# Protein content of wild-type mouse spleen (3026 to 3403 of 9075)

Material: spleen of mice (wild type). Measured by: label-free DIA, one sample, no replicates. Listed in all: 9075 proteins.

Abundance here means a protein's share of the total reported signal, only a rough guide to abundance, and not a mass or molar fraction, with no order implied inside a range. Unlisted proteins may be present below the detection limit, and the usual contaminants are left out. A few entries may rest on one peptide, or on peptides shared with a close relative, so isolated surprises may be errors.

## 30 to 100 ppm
gene,name
Abi2,Abl interactor 2
Abi3,ABI gene family member 3
Alg5,Dolichyl-phosphate beta-glucosyltransferase
Alkbh3,Alpha-ketoglutarate-dependent dioxygenase alkB homolog 3
Alox15,Polyunsaturated fatty acid lipoxygenase ALOX15
Apip,Methylthioribulose-1-phosphate dehydratase
Apoa2,Apolipoprotein A-II
Arhgef18,Rho guanine nucleotide exchange factor 18
Armc8,Armadillo repeat-containing protein 8
Asb6,Ankyrin repeat and SOCS box protein 6
Atp6v1f,V-type proton ATPase subunit F
Bach2,Transcription regulator protein BACH2
Bank1,B-cell scaffold protein with ankyrin repeats
Bola2,BolA-like protein 2
Brd4,Bromodomain-containing protein 4
Brk1,Protein BRICK1
Cab39l,Calcium-binding protein 39-like
Cd2bp2,CD2 antigen cytoplasmic tail-binding protein 2
Cdkn1b,Cyclin-dependent kinase inhibitor 1B
Clybl,"Citramalyl-CoA lyase, mitochondrial"
Commd6,COMM domain-containing protein 6
Denr,Density-regulated protein
Dffa,DNA fragmentation factor subunit alpha
Dync1li2,Cytoplasmic dynein 1 light intermediate chain 2
Enpp4,Bis(5'-adenosyl)-triphosphatase enpp4
Epb41l3,Band 4.1-like protein 3
Exosc7,Exosome complex exonuclease RRP42
Fgr,Tyrosine-protein kinase Fgr
Fkbp5,Peptidyl-prolyl cis-trans isomerase FKBP5
Gbp2,Guanylate-binding protein 2
Git2,ARF GTPase-activating protein GIT2
Golga2,Golgin subfamily A member 2
Grhpr,Glyoxylate reductase/hydroxypyruvate reductase
Gtf2f1,General transcription factor IIF subunit 1
Gtf3c1,General transcription factor 3C polypeptide 1
Hgh1,Protein HGH1 homolog
Hk3,Hexokinase-3
Hpgd,15-hydroxyprostaglandin dehydrogenase [NAD(+)]
Hsdl2,Hydroxysteroid dehydrogenase-like protein 2
Icmt,Protein-S-isoprenylcysteine O-methyltransferase
Ist1,IST1 homolog
Itgax,Integrin alpha-X
Limd1,LIM domain-containing protein 1
Lin7c,Protein lin-7 homolog C
Lrrc57,Leucine-rich repeat-containing protein 57
Lrrfip1,Leucine-rich repeat flightless-interacting protein 1
Luc7l3,Luc7-like protein 3
Mcts1,Malignant T-cell-amplified sequence 1
Mff,Mitochondrial fission factor
Morc3,MORC family CW-type zinc finger protein 3
Mtarc1,Mitochondrial amidoxime-reducing component 1
Mtif2,"Translation initiation factor IF-2, mitochondrial"
Nisch,Nischarin
Nom1,Nucleolar MIF4G domain-containing protein 1
Orc2,Origin recognition complex subunit 2
Paox,Peroxisomal N(1)-acetyl-spermine/spermidine oxidase
Paxbp1,PAX3- and PAX7-binding protein 1
Pdcl,Phosducin-like protein
Pdpr,"Pyruvate dehydrogenase phosphatase regulatory subunit, mitochondrial"
Pfkp,"ATP-dependent 6-phosphofructokinase, platelet type"
Ppil4,Peptidyl-prolyl cis-trans isomerase-like 4
Prkd2,Serine/threonine-protein kinase D2
Pspc1,Paraspeckle component 1
Pts,6-pyruvoyl tetrahydrobiopterin synthase
Qrich1,Transcriptional regulator QRICH1
Rbm27,RNA-binding protein 27
Rfk,Riboflavin kinase
Sdad1,Protein SDA1 homolog
Sdsl,Serine dehydratase-like
Slc11a2,Natural resistance-associated macrophage protein 2
Slc14a1,Urea transporter 1
Slc40a1,Ferroportin
Slpi,Antileukoproteinase
Smpdl3a,Cyclic GMP-AMP phosphodiesterase SMPDL3A
Sp110,Sp110 nuclear body protein
Spata13,Spermatogenesis-associated protein 13
Sphk1,Sphingosine kinase 1
Ssu72,RNA polymerase II subunit A C-terminal domain phosphatase SSU72
Stat6,Signal transducer and transcription activator 6
Synj2bp,Synaptojanin-2-binding protein
Taf9b,Transcription initiation factor TFIID subunit 9B
Tal1,T-cell acute lymphocytic leukemia protein 1 homolog
Tbc1d17,TBC1 domain family member 17
Timm8b,Mitochondrial import inner membrane translocase subunit Tim8 B
Tram1,Translocating chain-associated membrane protein 1
Trim24,Transcription intermediary factor 1-alpha
Tssc4,U5 small nuclear ribonucleoprotein TSSC4
Tubg2,Tubulin gamma-2 chain
Uba1y,Ubiquitin-like modifier-activating enzyme 1 Y
Uimc1,BRCA1-A complex subunit RAP80
Wac,WW domain-containing adapter protein with coiled-coil
Wdr82,WD repeat-containing protein 82
Wiz,Protein Wiz
Zranb2,Zinc finger Ran-binding domain-containing protein 2

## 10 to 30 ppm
gene name,name
Aatf,Protein AATF
Acsl6,Long-chain-fatty-acid--CoA ligase 6
Adar,Double-stranded RNA-specific adenosine deaminase
Ahr,Aryl hydrocarbon receptor
Airim,AFG2-interacting ribosome maturation factor
Ak6,Adenylate kinase isoenzyme 6
Aldh4a1,"Delta-1-pyrroline-5-carboxylate dehydrogenase, mitochondrial"
Aldh6a1,"Methylmalonate-semialdehyde/malonate-semialdehyde dehydrogenase [acylating], mitochondrial"
Aldh7a1,Alpha-aminoadipic semialdehyde dehydrogenase
Alg2,"Alpha-1,3/1,6-mannosyltransferase ALG2"
Amdhd2,N-acetylglucosamine-6-phosphate deacetylase
Amfr,E3 ubiquitin-protein ligase AMFR
Amph,Amphiphysin
Anln,Anillin
Atf7ip,Activating transcription factor 7-interacting protein 1
Atp6v1h,V-type proton ATPase subunit H
Babam2,BRISC and BRCA1-A complex member 2
Bach1,Transcription regulator protein BACH1
Bag5,BAG family molecular chaperone regulator 5
Banf1,Barrier-to-autointegration factor
Basp1,Brain acid soluble protein 1
Bcas3,BCAS3 microtubule associated cell migration factor
Bccip,BRCA2 and CDKN1A-interacting protein
Bcl2l1,Bcl-2-like protein 1
Bin1,Myc box-dependent-interacting protein 1
Bphl,Serine hydrolase BPHL
C1ra,Complement C1r-A subcomponent
C3orf38,Uncharacterized protein C3orf38 homolog
Camkmt,Calmodulin-lysine N-methyltransferase
Ccdc167,Coiled-coil domain-containing protein 167
Ccdc6,Coiled-coil domain-containing protein 6
Ccnb2,G2/mitotic-specific cyclin-B2
Cd209b,CD209 antigen-like protein B
Cenpx,Centromere protein X
Cep135,Centrosomal protein of 135 kDa
Cep76,Centrosomal protein of 76 kDa
Chp1,Calcineurin B homologous protein 1
Chtop,Chromatin target of PRMT1 protein
Ciao2a,Cytosolic iron-sulfur assembly component 2A
Clasp2,CLIP-associating protein 2
Clip1,CAP-Gly domain-containing linker protein 1
Cnot10,CCR4-NOT transcription complex subunit 10
Cnot6,CCR4-NOT transcription complex subunit 6
Coasy,Bifunctional coenzyme A synthase
Cog6,Conserved oligomeric Golgi complex subunit 6
Commd10,COMM domain-containing protein 10
Cplx2,Complexin-2
Cpped1,Serine/threonine-protein phosphatase CPPED1
Cpsf4,Cleavage and polyadenylation specificity factor subunit 4
Cryzl1,Quinone oxidoreductase-like protein 1
Ctdsp1,Carboxy-terminal domain RNA polymerase II polypeptide A small phosphatase 1
Custos,Protein CUSTOS
Cwf19l1,CWF19-like protein 1
Cxcl5,C-X-C motif chemokine 5
Cyp4f14,Leukotriene-B4 omega-hydroxylase 3
Dcun1d4,DCN1-like protein 4
Ddx24,ATP-dependent RNA helicase DDX24
Ddx54,ATP-dependent RNA helicase DDX54
Degs1,Sphingolipid delta(4)-desaturase DES1
Dennd10,DENN domain-containing protein 10
Dhx30,ATP-dependent RNA helicase DHX30
Diablo,Diablo IAP-binding mitochondrial protein
Diaph3,Protein diaphanous homolog 3
Dlgap5,Disks large-associated protein 5
Dnph1,5-hydroxymethyl-dUMP N-hydrolase
Dnttip2,Deoxynucleotidyltransferase terminal-interacting protein 2
Dynll2,"Dynein light chain 2, cytoplasmic"
Ech1,"Delta(3,5)-Delta(2,4)-dienoyl-CoA isomerase, mitochondrial"
Echs1,"Enoyl-CoA hydratase, mitochondrial"
Eci2,Enoyl-CoA delta isomerase 2
Eefsec,Selenocysteine-specific elongation factor
Ehbp1l1,EH domain-binding protein 1-like protein 1
Elp3,Elongator complex protein 3
Emc2,ER membrane protein complex subunit 2
Epn1,Epsin-1
Ergic1,Endoplasmic reticulum-Golgi intermediate compartment protein 1
Exoc7,Exocyst complex component 7
Exoc8,Exocyst complex component 8
Ezh2,Histone-lysine N-methyltransferase EZH2
Fam114a2,Protein FAM114A2
Fam210b,"Protein FAM210B, mitochondrial"
Fam3c,Protein FAM3C
Fbxo7,F-box only protein 7
Fdx2,"Ferredoxin-2, mitochondrial"
Fkbp8,Peptidyl-prolyl cis-trans isomerase FKBP8
Gbp3,Guanylate-binding protein 3
Gemin5,Gem-associated protein 5
Gfpt2,Glutamine--fructose-6-phosphate aminotransferase [isomerizing] 2
Gmpr,GMP reductase 1
Gmpr2,GMP reductase 2
Gngt2,Guanine nucleotide-binding protein G(I)/G(S)/G(O) subunit gamma-T2
Gorasp2,Golgi reassembly-stacking protein 2
Gosr2,Golgi SNAP receptor complex member 2
Gpx3,Glutathione peroxidase 3
Gripap1,GRIP1-associated protein 1
Grsf1,G-rich sequence factor 1
Gstm2,Glutathione S-transferase Mu 2
Gtf2e2,General transcription factor IIE subunit 2
Gusb,Beta-glucuronidase
Gyg1,Glycogenin-1
Haus1,HAUS augmin-like complex subunit 1
Hck,Tyrosine-protein kinase HCK
Hddc2,5'-deoxynucleotidase HDDC2
Hdhd5,Haloacid dehalogenase-like hydrolase domain-containing 5
Hip1r,Huntingtin-interacting protein 1-related protein
Hsbp1,Heat shock factor-binding protein 1
Htatsf1,17S U2 SnRNP complex component HTATSF1
Iba57,"Iron-sulfur cluster assembly factor IBA57, mitochondrial"
Ifitm3,Interferon-induced transmembrane protein 3
Ikzf3,Zinc finger protein Aiolos
Il1rap,Interleukin-1 receptor accessory protein
Inpp5d,"Phosphatidylinositol 3,4,5-trisphosphate 5-phosphatase 1"
Inpp5f,Phosphatidylinositide phosphatase SAC2
Ints2,Integrator complex subunit 2
Isca1,"Iron-sulfur cluster assembly 1 homolog, mitochondrial"
Itch,E3 ubiquitin-protein ligase Itchy
Kank2,KN motif and ankyrin repeat domain-containing protein 2
Krr1,KRR1 small subunit processome component homolog
Ktn1,Kinectin
Lactb2,Endoribonuclease LACTB2
Lamtor5,Ragulator complex protein LAMTOR5
Laptm4a,Lysosomal-associated transmembrane protein 4A
Lgalsl,Galectin-related protein
Lig3,DNA ligase 3
Lpcat3,Lysophospholipid acyltransferase 5
Lpcat4,Lysophospholipid acyltransferase LPCAT4
Lrba,Lipopolysaccharide-responsive and beige-like anchor protein
Lrpap1,Alpha-2-macroglobulin receptor-associated protein
Lrrc20,Leucine-rich repeat-containing protein 20
Lsg1,Large subunit GTPase 1 homolog
Lsm1,U6 snRNA-associated Sm-like protein LSm1
Lxn,Latexin
Macroh2a2,Core histone macro-H2A.2
Man1a1,"Mannosyl-oligosaccharide 1,2-alpha-mannosidase IA"
Man2a1,Alpha-mannosidase 2
Map2k4,Dual specificity mitogen-activated protein kinase kinase 4
Map3k20,Mitogen-activated protein kinase kinase kinase 20
Mcrip1,Mapk-regulated corepressor-interacting protein 1
Mcrip2,MAPK regulated corepressor interacting protein 2
Mcu,"Calcium uniporter protein, mitochondrial"
Mfsd10,Major facilitator superfamily domain-containing protein 10
Mindy1,Ubiquitin carboxyl-terminal hydrolase MINDY-1
Minpp1,Multiple inositol polyphosphate phosphatase 1
Mmp9,Matrix metalloproteinase-9
Mmut,"Methylmalonyl-CoA mutase, mitochondrial"
Mndal,Myeloid cell nuclear differentiation antigen-like protein
Mrfap1,MORF4 family-associated protein 1
Mrpl13,Large ribosomal subunit protein uL13m
Mrpl19,Large ribosomal subunit protein bL19m
Mrpl21,Large ribosomal subunit protein bL21m
Mrpl28,Large ribosomal subunit protein bL28m
Mrpl3,Large ribosomal subunit protein uL3m
Mrpl41,Large ribosomal subunit protein mL41
Mrps26,Small ribosomal subunit protein mS26
Mtch1,Mitochondrial carrier homolog 1
Mtr,Methionine synthase
Nde1,Nuclear distribution protein nudE homolog 1
Ndrg3,Protein NDRG3
Ndufs7,"NADH dehydrogenase [ubiquinone] iron-sulfur protein 7, mitochondrial"
Nelfa,Negative elongation factor A
Nfya,Nuclear transcription factor Y subunit alpha
Nme3,Nucleoside diphosphate kinase 3
Nol10,Nucleolar protein 10
Nol7,U3 small nucleolar RNA-associated protein NOL7
Nqo2,Ribosyldihydronicotinamide dehydrogenase [quinone]
Nudt16,U8 snoRNA-decapping enzyme
Nudt2,Bis(5'-nucleosyl)-tetraphosphatase [asymmetrical]
Nufip2,FMR1-interacting protein NUFIP2
Nup58,Nucleoporin p58/p45
Oit3,Oncoprotein-induced transcript 3 protein
Orc6,Origin recognition complex subunit 6
Osgep,tRNA N6-adenosine threonylcarbamoyltransferase
Otud4,OTU domain-containing protein 4
P4ha1,Prolyl 4-hydroxylase subunit alpha-1
Pank4,4'-phosphopantetheine phosphatase
Pclaf,PCNA-associated factor
Pcmtd2,Protein-L-isoaspartate O-methyltransferase domain-containing protein 2
Pde6d,"Retinal rod rhodopsin-sensitive cGMP 3',5'-cyclic phosphodiesterase subunit delta"
Pgam5,"Serine/threonine-protein phosphatase PGAM5, mitochondrial"
Pgm2l1,"Glucose 1,6-bisphosphate synthase"
Pih1d1,PIH1 domain-containing protein 1
Pip4k2b,Phosphatidylinositol 5-phosphate 4-kinase type-2 beta
Pkn2,Serine/threonine-protein kinase N2
Plcb1,"1-phosphatidylinositol 4,5-bisphosphate phosphodiesterase beta-1"
Plcl2,Inactive phospholipase C-like protein 2
Plk1,Serine/threonine-protein kinase PLK1
Plpp1,Phospholipid phosphatase 1
Pofut1,GDP-fucose protein O-fucosyltransferase 1
Pold3,DNA polymerase delta subunit 3
Pon1,Serum paraoxonase/arylesterase 1
Ppt1,Palmitoyl-protein thioesterase 1
Prkacb,cAMP-dependent protein kinase catalytic subunit beta
Prmt6,Protein arginine N-methyltransferase 6
Psmg3,Proteasome assembly chaperone 3
Ptges2,Prostaglandin E synthase 2
Ptgr2,Prostaglandin reductase 2
Ptk2,Focal adhesion kinase 1
Ptms,Parathymosin
Ptprj,Receptor-type tyrosine-protein phosphatase eta
Pum1,Pumilio homolog 1
Pum2,Pumilio homolog 2
Pus1,Pseudouridylate synthase 1 homolog
Pwwp3a,PWWP domain-containing DNA repair factor 3A
Rab3gap2,Rab3 GTPase-activating protein non-catalytic subunit
Rabep1,Rab GTPase-binding effector protein 1
Rabep2,Rab GTPase-binding effector protein 2
Rabgef1,Rab5 GDP/GTP exchange factor
Rabggta,Geranylgeranyl transferase type-2 subunit alpha
Rac1,Ras-related C3 botulinum toxin substrate 1
Rad1,Cell cycle checkpoint protein RAD1
Rad51ap1,RAD51-associated protein 1
Ralb,Ras-related protein Ral-B
Rela,Transcription factor p65
Riok3,Serine/threonine-protein kinase RIO3
Rnf2,E3 ubiquitin-protein ligase RING2
Rngtt,mRNA-capping enzyme
Rpf2,Ribosome production factor 2 homolog
Rpl36a,Large ribosomal subunit protein eL42
Rpp38,Ribonuclease P protein subunit p38
Rpp40,Ribonuclease P protein subunit p40
Rrp9,U3 small nucleolar RNA-interacting protein 2
Rtf1,RNA polymerase-associated protein RTF1 homolog
Sbf1,Myotubularin-related protein 5
Scyl1,N-terminal kinase-like protein
Selenbp1,Methanethiol oxidase
Sema4b,Semaphorin-4B
Setd3,Actin-histidine N-methyltransferase
Sgo2a,Shugoshin 2A
Shfl,Shiftless antiviral inhibitor of ribosomal frameshifting protein homolog
Skap2,Src kinase-associated phosphoprotein 2
Slc25a10,Mitochondrial dicarboxylate carrier
Slc2a3,"Solute carrier family 2, facilitated glucose transporter member 3"
Slc33a1,Acetyl-coenzyme A transporter 1
Slc38a5,Sodium-coupled neutral amino acid transporter 5
Slc43a3,Equilibrative nucleobase transporter 1
Sltm,SAFB-like transcription modulator
Slx9,Ribosome biogenesis protein SLX9 homolog
Smarcb1,SWI/SNF-related matrix-associated actin-dependent regulator of chromatin subfamily B member 1
Snip1,Smad nuclear-interacting protein 1
Srpk1,SRSF protein kinase 1
Stam2,Signal transducing adapter molecule 2
Stat2,Signal transducer and activator of transcription 2
Steep1,STING ER exit protein
Stub1,E3 ubiquitin-protein ligase CHIP
Stx4,Syntaxin-4
Stx5,Syntaxin-5
Suz12,Polycomb protein Suz12
Tada1,Transcriptional adapter 1
Taf6,Transcription initiation factor TFIID subunit 6
Tamm41,"Phosphatidate cytidylyltransferase, mitochondrial"
Tars2,"Threonine--tRNA ligase, mitochondrial"
Thoc6,THO complex subunit 6 homolog
Timeless,Protein timeless homolog
Tmem128,Transmembrane protein 128
Tmem30a,Cell cycle control protein 50A
Tmub2,Transmembrane and ubiquitin-like domain-containing protein 2
Tnks1bp1,182 kDa tankyrase-1-binding protein
Tnpo2,Transportin-2
Tns3,Tensin-3
Toe1,Target of EGR1 protein 1
Tom1l1,TOM1-like protein 1
Tor1aip2,Torsin-1A-interacting protein 2
Tprg1l,Tumor protein p63-regulated gene 1-like protein
Trim56,E3 ubiquitin-protein ligase TRIM56
Tsr1,Pre-rRNA-processing protein TSR1 homolog
Tubgcp2,Gamma-tubulin complex component 2
Tut1,Speckle targeted PIP5K1A-regulated poly(A) polymerase
Txlng,Gamma-taxilin
Ube3c,Ubiquitin-protein ligase E3C
Ube4b,Ubiquitin conjugation factor E4 B
Upf2,Regulator of nonsense transcripts 2
Uqcc2,Ubiquinol-cytochrome c reductase complex assembly factor 2
Utp14a,U3 small nucleolar RNA-associated protein 14 homolog A
Utp20,Small subunit processome component 20 homolog
Utp4,U3 small nucleolar RNA-associated protein 4 homolog
Virma,Protein virilizer homolog
Vps13a,Intermembrane lipid transfer protein VPS13A
Vps28,Vacuolar protein sorting-associated protein 28 homolog
Vtn,Vitronectin
Wdr77,Methylosome protein WDR77
Wipi2,WD repeat domain phosphoinositide-interacting protein 2
Yod1,Ubiquitin thioesterase OTU1
Zc2hc1a,Zinc finger C2HC domain-containing protein 1A
Zmiz1,Zinc finger MIZ domain-containing protein 1